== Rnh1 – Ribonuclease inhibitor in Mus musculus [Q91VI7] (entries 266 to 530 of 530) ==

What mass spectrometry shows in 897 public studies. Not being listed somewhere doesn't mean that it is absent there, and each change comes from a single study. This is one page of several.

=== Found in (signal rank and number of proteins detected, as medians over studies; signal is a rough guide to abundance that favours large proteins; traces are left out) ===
* spinal cord neural stem cells: #1000 of 5400 (1 study)
* pre-B cells: #770 of 3000 (2 studies, 700 to 830)
* brown adipose tissue: #870 of 3800 (12 studies, middle half 740 to 940)
* RIL-175 cells: #620 of 1900 (1 study)
* thoracic aorta: #1300 of 7900 (1 study)
* MH22a cells: #1100 of 6300 (1 study)
* activated CD4+ T cells: #980 of 4600 (2 studies, 930 to 1000)
* spinal cord: #840 of 3400 (4 studies, 700 to 950)
* cortical cultures: #950 of 4200 (1 study)
* intestinal dendritic cells: #360 of 580 (1 study)
* MIN6 cells: #1100 of 5600 (2 studies, 600 to 1700)
* olfactory bulb: #850 of 3200 (2 studies, 490 to 1200)
* ileum: #610 of 1600 (3 studies, 530 to 690)
* retina: #880 of 3100 (15 studies, middle half 500 to 1000)
* striatum: #1100 of 5100 (7 studies, 990 to 2100)
* seminal vesicle: #380 of 560 (1 study)
* cortical neurons (Mus musculus with West Nile virus): #1100 of 4800 (1 study)
* blood plasma: #620 of 1400 (3 studies, 420 to 650)
* heart infarct border zone: #880 of 2900 (1 study)
* Neuro-2a cells: #1200 of 5200 (4 studies, 1100 to 1700)
* cerebellum: #1000 of 3600 (9 studies, middle half 790 to 1100)
* hypothalamus: #1000 of 3900 (9 studies, middle half 740 to 1100)
* inhibitory forebrain neurons: #1000 of 3800 (1 study)
* aortic root: #830 of 2400 (1 study)
* cortical GFP-negative cells: #1100 of 3900 (2 studies, 1000 to 1100)
* lineage-negative bone marrow cells: #1100 of 4000 (1 study)
* colon enterocytes: #680 of 1500 (1 study)
* hippocampus: #1100 of 4300 (40 studies, middle half 950 to 1400)
* forebrain: #1200 of 4700 (2 studies)
* cortex: #1000 of 3400 (4 studies, 860 to 1400)
* cecal contents (microbial community with Mus musculus): #760 of 1800 (1 study)
* cortical cultures (Mus musculus with Human alphaherpesvirus 1): #1100 of 4100 (1 study)
* brain: #1200 of 4400 (45 studies, middle half 930 to 1500)
* neural progenitor cells: #1200 of 4600 (2 studies, 810 to 1600)
* ascites: #690 of 1500 (2 studies, 600 to 790)
* cerebrospinal fluid: #800 of 1900 (3 studies, 660 to 810)
* kidney tubules: #1400 of 6100 (2 studies, 1300 to 1600)
* corpus callosum: #1300 of 5100 (2 studies, 1200 to 1500)
* hippocampal neurons: #1600 of 7300 (2 studies, 820 to 2400)
* intestinal smooth muscle: #580 of 960 (1 study)
* colon absorptive progenitor cells: #760 of 1600 (1 study)
* spinal cord stem cell cultures: #1300 of 4900 (1 study)
* KP-1 cells: #1100 of 3600 (1 study)
* primary neurons: #1800 of 9200 (1 study)
* neural stem cells: #1100 of 3600 (4 studies, 570 to 1700)
* ventral mesencephalon: #740 of 1500 (1 study)
* cerebral cortex: #1300 of 4500 (15 studies, middle half 1100 to 1500)
* GT1-7 cells: #1200 of 3700 (1 study)
* blastocyst: #1300 of 4400 (3 studies, 1300 to 2700)
* ileum (Mus musculus with Schistosoma mansoni): #650 of 1100 (1 study)
* frontal cortex: #1300 of 4200 (1 study)
* colon secretory progenitor cells: #680 of 1100 (1 study)
* naive CD8+ T cells: #1400 of 4700 (2 studies, 1200 to 1600)
* Pfa1 embryonic fibroblasts: #900 of 1900 (1 study)
* mini-oocytes: #1600 of 6000 (1 study)
* full-grown oocytes: #1200 of 3200 (2 studies, 1000 to 1300)
* medial forebrain bundle: #800 of 1500 (1 study)
* cancer-associated fibroblasts: #1600 of 5500 (1 study)
* colon crypt stem cells: #860 of 1600 (1 study)
* caudate putamen: #840 of 1500 (1 study)
* urine: #990 of 2000 (1 study)
* intestinal crypts: #1400 of 3800 (2 studies, 1200 to 1600)
* tail tendon: #1100 of 2300 (1 study)
* embryonic cerebral cortex: #1800 of 6200 (2 studies, 1700 to 1800)
* nucleus accumbens: #980 of 1700 (4 studies, 940 to 1100)
* MII oocytes: #1800 of 5200 (3 studies, 1100 to 2400)
* oocytes: #1500 of 3600 (4 studies, 1300 to 2000)
* 1-cell embryo: #1300 of 2500 (1 study)
* tendon: #1400 of 3000 (2 studies, 750 to 2000)
* morula: #1700 of 4300 (2 studies, 630 to 2800)
* dentate gyrus: #1600 of 3800 (2 studies, 1200 to 2000)
* embryo: #1900 of 5400 (2 studies, 790 to 3100)
* right atrium: #2000 of 5500 (2 studies, 370 to 3600)
* dentate gyrus granule cell layer: #1600 of 3700 (1 study)
* late 2-cell embryo: #2000 of 5200 (2 studies, 1500 to 2500)
* muscle-tendon junction: #1600 of 3400 (1 study)
* late 1-cell embryo: #2100 of 5200 (2 studies, 1800 to 2400)
* 2-cell embryo: #1400 of 2200 (1 study)
* round spermatids: #2300 of 6100 (2 studies, 2200 to 2400)
* hippocampal slice culture: #1200 of 1800 (1 study)
* medial prefrontal cortex: #1500 of 2400 (1 study)
* 4-cell embryo: #1800 of 3600 (2 studies, 1300 to 2300)
* hippocampal CA pyramidal cell layer: #1900 of 3800 (1 study)
* cortical neurons: #2400 of 5800 (6 studies, 1100 to 3600)
* 8-cell embryo: #2000 of 3900 (2 studies, 1500 to 2500)
* spermatocytes: #2700 of 7000 (1 study)
* cultured hippocampal neurons: #2300 of 4400 (1 study)
* forebrain excitatory neurons: #2500 of 4700 (1 study)
* hippocampal graft (Homo sapiens with Mus musculus): #3300 of 7600 (1 study)
* blood myeloid cells: #3100 of 6000 (1 study)

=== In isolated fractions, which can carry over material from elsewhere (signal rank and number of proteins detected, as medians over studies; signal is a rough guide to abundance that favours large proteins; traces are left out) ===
* C2C12 cells, cytoplasm: #140 of 6900 (1 study)
* bone marrow, cytoplasm: #170 of 7300 (1 study)
* MH-S cells, extracellular vesicles: #140 of 4300 (1 study)
* 9091 pancreatic cancer cells, culture medium: #120 of 2700 (1 study)
* bone marrow-derived macrophages, culture medium: #80 of 1200 (1 study)
* gonadal white adipocytes, culture medium: #220 of 6900 (1 study)
* embryonic fibroblasts, cytoplasm: #140 of 2000 (1 study)
* astrocytes, culture medium: #180 of 3400 (1 study)
* lung, nuclear extract: #300 of 7400 (1 study)
* bone marrow neutrophils, neutrophil extracellular traps: #240 of 4600 (1 study)
* hepatic stellate cells, cytosol: #200 of 3100 (1 study)
* liver, nuclear extract: #290 of 6500 (1 study)
* kidney, nuclear extract: #320 of 7200 (1 study)
* bone marrow-derived macrophages, extracellular vesicles: #110 of 830 (1 study)
* TKE2 cells, extracellular vesicles: #140 of 1200 (1 study)
* Renca cells, extracellular vesicles: #120 of 840 (1 study)
* pancreatic cancer cells, culture medium: #220 of 2800 (1 study)
* hepatocytes, culture medium: #180 of 1400 (1 study)
* 3T3-J2 fibroblasts, culture medium: #160 of 1100 (1 study)
* MIN6 cells, culture medium: #170 of 1100 (1 study)
* skeletal muscle, cytosol: #200 of 1500 (1 study)
* 8661 pancreatic cancer cells, culture medium: #270 of 2600 (1 study)
* epiblast stem cells, chromatin: #330 of 4000 (1 study)
* iKras PDAC cells, OOPS organic phase: #290 of 2600 (1 study)
* bone marrow neutrophils, neutrophil extracellular traps (Mus musculus with SFTS virus): #370 of 4200 (1 study)
* early differentiated embryonic stem cells, chromatin: #370 of 4200 (1 study)
* RAW264.7 cells, culture medium: #160 of 680 (1 study)
* primary myoblasts, cytoplasm: #380 of 3800 (1 study)
* E0771 LM2 cells, plasma membrane: #370 of 3300 (1 study)
* triceps brachii muscle, soluble fraction: #170 of 720 (1 study)
* 4T1 cells, extracellular vesicles: #220 of 1100 (1 study)
* liver, cytoplasm: #530 of 6600 (1 study)
* mesothelial cells, cytosol: #430 of 4200 (1 study)
* liver, extracellular matrix: #360 of 2800 (1 study)
* reprogrammed hepatocytes, culture medium: #280 of 1700 (1 study)
* skeletal muscle, soluble fraction: #390 of 3100 (1 study)
* gastrocnemius muscle, soluble fraction: #470 of 4300 (1 study)
* small intestinal epithelial cells, cytosol: #500 of 4900 (1 study)
* brain microvessels, microvascular fragments: #700 of 9100 (1 study)
* RAW264.7 cells, phagosomes: #390 of 2800 (1 study)
* iKras PDAC cells, RNA-bound proteins (OOPS interface): #350 of 2200 (1 study)
* primary hepatocytes, culture medium: #410 of 2900 (1 study)
* dental epithelium, cytoplasm: #220 of 790 (1 study)
* bone marrow, membranes: #730 of 8500 (1 study)
* heart, membranes: #560 of 4900 (1 study)
* liver, post-nuclear supernatant: #520 of 3800 (1 study)
* pancreas, extracellular matrix-enriched fraction: #300 of 1200 (1 study)
* brain endothelial cells, culture medium: #410 of 2000 (1 study)
* embryonic fibroblasts, membranes: #570 of 3700 (1 study)
* induced regulatory T cells, cell surface: #460 of 2400 (1 study)
* embryonic stem cells, chromatin: #560 of 3400 (4 studies, 480 to 900)
* embryonic stem cells, cytosol: #560 of 3300 (1 study)
* T-cell blasts, T-cell immunological synaptosomes: #610 of 3300 (1 study)
* hippocampus, cytosol: #940 of 7800 (1 study)
* lung, soluble fraction: #500 of 1900 (1 study)
* dermal microvascular endothelial cells, extracellular vesicles: #700 of 3300 (1 study)
* liver, membranes: #750 of 3500 (1 study)
* T-cell blasts, exosomes: #750 of 3500 (1 study)
* pancreas, soluble fraction: #830 of 4000 (1 study)
* brain endothelial cells, extracellular vesicles: #930 of 4900 (1 study)
* cerebral cortex, cytosol: #1200 of 8200 (1 study)
* stem cells, chromatin: #940 of 4300 (1 study)
* tail tendon, soluble fraction: #740 of 2500 (1 study)
* heart left ventricle, soluble fraction: #940 of 3800 (1 study)
* brain and spinal cord, myelin: #1000 of 4400 (1 study)
* GT1-7 cells, light organelle pellet: #950 of 3500 (1 study)
* spinal cord, insoluble fraction: #990 of 3800 (1 study)
* lung, extracellular vesicles: #1000 of 3600 (1 study)
* hippocampus, synaptosomes: #1300 of 5000 (3 studies, 930 to 1900)
* retina, membranes: #1200 of 4200 (1 study)
* C2C12 cells, nucleus: #1400 of 5800 (1 study)
* cerebral cortex, synaptosomes: #1500 of 6400 (2 studies, 1000 to 1900)
* embryonic stem cells, nucleus: #1200 of 4200 (1 study)
* cerebral cortex, synaptoneurosomes: #1900 of 8600 (1 study)

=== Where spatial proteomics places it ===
* cytosol: E14TG2a cells, RAW264.7 cells
* actin-binding proteins: cortical neurons, primary neurons

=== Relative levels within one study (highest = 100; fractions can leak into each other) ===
* liver 100, kidney 81, brain 53
* intestinal crypt (Paneth cell-enriched) 100, intestinal villus 80, intestinal smooth muscle 28
* lung 100, spleen 82, thymus 15, kidney 9
* BV-2 cells 100, microglia 20, cultured microglia 17
* liver 100, kidney 76, brain 55
* subcutaneous white adipose tissue 100, small intestine 95, skeletal muscle 92, gonadal adipose tissue 90, down to brain 38
* paw skin 100, sciatic nerve 42, dorsal root ganglion 25, dorsal spinal cord 22
* fractions of neural stem cells: cytosol 100, whole 50, nucleus 7
* fractions of 4T1 cells: large extracellular vesicles 100, small extracellular vesicles 67, blebbisomes 52, 2800 g pellet 47, down to motile vesicles 15

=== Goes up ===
* high-fat diet vs regular chow diet, 6 months, in aorta of Ldlr-deficient mice: 1.7× (n=4)
* 12 days after Trypanosoma brucei brucei infection vs before infection, in haptoglobin-knockout mice, in blood plasma of haptoglobin-knockout mice: 2.1× (n=3)
* Citrobacter rodentium infection (14 days) vs uninfected, in epithelial Dhps-deleted mice, in isolated colonic epithelial cells of mice: 1.9× (n=3)
* day 3 vs day 0 of reprogramming, CYLD-deficient, in mouse embryonic fibroblasts and early iPSC colonies during reprogramming with Yamanaka factors: 1.6× (n=3)
* 2i + LIF medium vs serum + LIF medium, in chromatin purified by SPACE from 46C mouse embryonic stem cells: 1.8× (n=2)
* 8 weeks high-fat diet vs 8 weeks regular chow, in epididymal visceral white adipose tissue of mice: 2.1× (n=5)
* 4 weeks high-fat diet then 4 weeks chow vs 8 weeks regular chow, in epididymal visceral white adipose tissue of mice: 3.1× (n=5)
* Elp3 knockout vs control, both with 50 nM rapamycin, in mouse EPP2 pancreatic cancer cells with doxycycline-induced Cas9: 1.6× (n=5)
* medium from Atg7 knockout adipocytes vs medium from wild type adipocytes, both on high-fat diet, in medium conditioned for 24 h by gonadal white adipose tissue adipocytes from high-fat-diet-fed mice: 2.5× (n=4)
* day 4 neutrophils vs day 0 progenitors, control cells, in neutrophils differentiated from mouse Hoxb8 cells for 4 days vs mouse Hoxb8 cell-derived progenitors, before differentiation: 2.8× (n=3)
* high-fat diet-induced obesity vs chow-fed control, in inguinal white adipose tissue of adult male C57BL/6J mice: 1.9× (n=5)
* ethanol vs untreated, in wild-type cells, in mouse kidney medullary (KM) cells: 2.3× (n=3)
* ethanol vs untreated, in Bbs4 knockout cells, in mouse kidney medullary (KM) cells: 2× (n=3)
* postnatal day 1 vs embryonic day 15.5, wild type, in whole lenses of postnatal day 1 C57BL/6J mice vs whole lenses of embryonic day 15.5 C57BL/6J mice: 1.5× (n=3)
* postnatal day 30 vs postnatal day 1, wild type, in whole lenses of postnatal day 30 C57BL/6J mice vs whole lenses of postnatal day 1 C57BL/6J mice: 1.4× (n=3)
* hepatocyte-specific Atg7 knockout vs control, in cytoplasmic fraction of livers from 3-month-old C57BL/6 mice: 1.6×
* 450 mOsm/l medium vs 350 mOsm/l control, both at 37 °C, in quiescent primary lung fibroblasts from mice, grown to confluence in culture: 1.4× (n=2)
* Ndufs4 knockout vs non-targeting control, in allograft tumors of mouse melanoma cells grown in C57BL/6 mice: 1.3× (n=4)
* postnatal day 5 vs day 2, in oocytes isolated from mouse ovaries: 1.6× (n=6)
* Mfn2 knockout vs control, at 8 weeks, in YFP-high sorted Purkinje neurons of mice: 2.5× (n=3)
* IFN-γ activation vs resting, in phagosomes isolated from RAW264.7 mouse macrophages: 1.9× (n=3)
* spared nerve injury vs sham surgery, 14 days after, in sciatic nerve of 4-week-old male mice: 1.6× (n=6)
* imiquimod with vehicle gel vs vehicle gel only, in back skin of adult mice: 1.7× (n=6)
* activated (CD11a-positive) vs control (CD11a-negative) CD4+ T cells, in wild-type mice, in flow-sorted splenic CD4+ T cells from Plasmodium chabaudi-infected mice at day 6 of infection: 2.2× (n=3)
* activated (CD11a-positive) vs control (CD11a-negative) CD4+ T cells, in P2rx7 knockout mice, in flow-sorted splenic CD4+ T cells from Plasmodium chabaudi-infected mice at day 6 of infection: 2× (n=3)
* smooth muscle-specific LRP1 knockout vs wild type, in superior mesenteric artery of 14-week-old mice: 2.1× (n=4)
* human aromatase overexpression (AROM+) vs wild type, in testis of 11-month-old male mice: 2.3× (n=3)
* Mov10l1 conditional knockout vs littermate control, in testes of adult mice: 1.5× (n=5)

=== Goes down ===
* 12 weeks high-fat diet vs chow diet, in wild type, in brown adipose tissue of mice: 1.5× (n=4)
* Zbed6 knockout vs wild type, in C2C12 mouse myoblast cells: 1.6×
* CD3/CD28 stimulation for 48 h vs not stimulated, Foxk1 knockout, in CD8+ T cells from wild-type mice: 1.7× (n=4)
* neonatal vs normal-hearing adult, in cochleae of male BALB/c mice vs cochleae of adult male BALB/c mice: 1.5× (n=3)
* DSS colitis day 80 vs healthy, in decellularized extracellular matrix of colon from mice: 2.8× (n=5)
* wild-type C. rodentium-attached cells (6 dpi) vs uninfected, in EpCAM+ colonic epithelial cells sorted from distal colon of C57BL/6 mice: 1.5× (n=3)
* CRM12 C. rodentium-attached cells (6 dpi) vs uninfected, in EpCAM+ colonic epithelial cells sorted from distal colon of C57BL/6 mice: 1.5× (n=3)
* C. rodentium-attached vs non-attached cells, CRM12 infection at 6 dpi, in EpCAM+ colonic epithelial cells sorted from distal colon of C57BL/6 mice: 1.6× (n=3)
* CYLD-deficient vs wild-type, day 4 of reprogramming, in mouse embryonic fibroblasts and early iPSC colonies during reprogramming with Yamanaka factors: 2.2× (n=3)
* 48 h of epiblast-like cell induction vs untreated, in mouse embryonic stem cells (E14TG2a) differentiated towards epiblast-like cells: 1.7× (n=4)
* 72 h of epiblast-like cell induction vs untreated, in mouse embryonic stem cells (E14TG2a) differentiated towards epiblast-like cells: 2× (n=4)
* epiblast-like stem cells (72 h) vs 2iL ground state, in mouse E14Tg2a embryonic stem cells: 1.8× (n=3)
* 2iL to serum/LIF for 3 days vs 2iL, in mouse E14Tg2a embryonic stem cells: 1.9× (n=3)
* 2iL to serum/LIF for 7 days vs 2iL, in mouse E14Tg2a embryonic stem cells: 1.5× (n=3)
* COX10 knockout vs wild type, in gastrocnemius muscle of adult male mice: 1.7× (n=3)
* 96 h vs 0 h, in mouse embryonic stem cell-derived gastruloids: 1.5× (n=3)
* 120 h vs 0 h, in mouse embryonic stem cell-derived gastruloids: 1.6× (n=3)
* 6-AN/Cys@ZIF-8 (24 h) vs untreated, in mouse Hepa1-6 hepatoma cells: 2.1× (n=4)
* Kras G12D induction (doxycycline 24 h) vs uninduced, in RNA-crosslinked protein interface fraction (OOPS) of mouse iKras pancreatic ductal adenocarcinoma cells: 1.7× (n=6)
* LPS (6 h) vs untreated, in immortalized mouse macrophages (wild type): 1.8× (n=3)
* LPS (24 h) vs untreated, in immortalized mouse macrophages (wild type): 2× (n=3)
* LPS (6 h) vs untreated, in MARCKS knockout cells, in immortalized mouse macrophages with CRISPR MARCKS knockout: 1.8× (n=3)
* LPS (24 h) vs untreated, in MARCKS knockout cells, in immortalized mouse macrophages with CRISPR MARCKS knockout: 2.1× (n=3)
* 4F mini-oocytes (day 21) vs in vivo fully grown oocytes, in oocyte-like cells (mini-oocytes) induced in culture from mouse embryonic stem cells vs fully grown oocytes collected from ovaries of mice: 1.9× (n=3)

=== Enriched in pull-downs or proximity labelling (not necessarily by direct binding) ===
* wild-type bait pull-down vs control pull-down, in affinity pull-downs from cultured mouse cells: quantified only in wild-type bait (n=3)
* 10 µM sterculic acid vs vehicle, no LPS, in streptavidin pull-downs of biotin-tetrazine clicked proteins from mouse DC2.4 dendritic cells: 4.5× (n=3)
* 10 µM sterculic acid vs vehicle, both after 100 ng/mL LPS for 24 h, in streptavidin pull-downs of biotin-tetrazine clicked proteins from mouse DC2.4 dendritic cells: 5.3× (n=3)
* anti-GR pull-down vs IgG pull-down, in wild-type cells, in anti-GR ChIP pull-downs from mouse embryonic fibroblasts: 2.7× (n=3)
* BirA*-PINCH proximity labelling vs BirA* control, in streptavidin pull-downs of biotinylated proteins from mouse im-PSC-C2 pancreatic fibroblasts: 2.2× (n=3)
* GR ChIP vs IgG ChIP, low-fat diet, in anti-GR chromatin pull-downs from liver of mice on a low-fat diet vs anti-IgG chromatin pull-downs from liver of mice on a low-fat diet: 4.1× (n=3)
* GR ChIP vs IgG ChIP, high-fat diet, in anti-GR chromatin pull-downs from liver of mice on a high-fat diet vs anti-IgG chromatin pull-downs from liver of mice on a high-fat diet: 6.4× (n=3)
* APEX2 labeling vs APEX2-negative control, in streptavidin pull-downs from medial forebrain bundle of adult mice with APEX2 expressed in dopaminergic neurons: quantified only in MFB APEX2 (n=4)
* poly(A:U) vs poly(U), in nucleic acid affinity pull-downs from lysates of mouse RAW 264.7 macrophages: 3.7× (n=4)
* wild-type Cplx4 peptide pull-down vs SNARE-binding-deficient mutant Cplx4 peptide pull-down, in Cplx4 peptide affinity purifications from detergent extracts of adult mouse retina: 11× (n=6, technical repeats)
* APEX2 labeling vs APEX2-negative control, in streptavidin pull-downs from striatum of adult mice with APEX2 expressed in dopaminergic neurons: quantified only in Str APEX2 (n=4)
* Anxa1-Cre APEX2 pull-down vs Cre-negative control, Lrrk2 G2019S vehicle, in streptavidin pull-downs of APEX2-biotinylated proteins from the striatum of adult mice with Anxa1-Cre-targeted dopamine axons: 6.1× (n=3)

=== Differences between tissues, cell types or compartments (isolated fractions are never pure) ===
* MoVes vs small EVs, in extracellular vesicles from mouse 4T1 breast cancer cells: 4× lower (n=3)
* MoVes vs large EVs, in extracellular vesicles from mouse 4T1 breast cancer cells: 7.4× lower (n=3)
* isolated brain endothelial cells vs full brain tissue, in Mus musculus: 1.5× higher (n=4)
* GFP-positive interneurons vs GFP-negative cells, both from sham mice, in Mus musculus: 2.5× lower (n=6)
* GFP-positive interneurons vs GFP-negative cells, both sham, in Mus musculus: 2.3× lower (n=6)
* BFP-positive vs reporter-negative cells, in FACS-sorted cells from mouse embryonic stem cell-derived gastruloids: 1.5× higher (n=3)
* crypt region (Paneth cell-enriched) vs smooth muscle, in laser-capture microdissected regions of mouse small intestine: 3.6× higher (n=3)
* villi vs crypts, both pair-fed, in Mus musculus: 1.6× higher (n=7)
* kidney vs brain, in Mus musculus: 1.5× higher (n=2)
* kidney vs brain, in Mus musculus: 1.3× higher (n=2)
* kidney vs liver, ZT10, in Mus musculus nuclear extract: 1.8× lower (n=3)
* liver vs kidney, in Mus musculus: 1.4× higher (n=4)
* liver vs brain, in Mus musculus: 1.9× higher (n=2)
* liver vs brain, in Mus musculus: 1.8× higher (n=2)
* lung vs kidney, in Mus musculus: 9.6× higher (n=3)
* lung vs liver, in Mus musculus membranes: 2.3× lower (n=3)
* lung vs liver, ZT10, in Mus musculus nuclear extract: 1.8× lower (n=3)
* nucleus vs whole cell input, in mouse neural stem cells: 6.9× lower (n=4)
* nucleus vs cytosol, in mouse neural stem cells: 14× lower (n=4)
* exosomes vs parental cell lysate, in Mus musculus T-cell blasts: 2× lower (n=3)
* thymus vs spleen, in Mus musculus: 5.8× lower (n=3)

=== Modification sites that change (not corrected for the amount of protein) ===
* S2 phosphorylation (Q91VI7): quizartinib (24 h) vs untreated, in mouse Ba/F3 cells expressing FLT3-ITD with the insertion in the juxtamembrane domain: 1.9× higher (n=4)
* S2 phosphorylation (Q91VI7): etoposide (0.5 µM, 4 h) vs untreated, in mouse embryonic stem cells grown in SILAC medium: 5.1× higher (n=2)
* S2 phosphorylation (Q91VI7): 15 Gy irradiation vs no irradiation, PARPi-naive tumours, in BRCA1-deficient KB1P mammary tumours of mice: 3.7× higher (n=12)
* S2 phosphorylation (Q91VI7): day 3 vs day 1 after plating, Erk1 R84H, in mouse NIH3T3 cell clones stably expressing human Erk1: 2.1× higher (n=3)
* S451 phosphorylation (Q91VI7): long-acting glucagon analogue vs vehicle, chow diet, in liver of mice: 1.7× higher (n=4)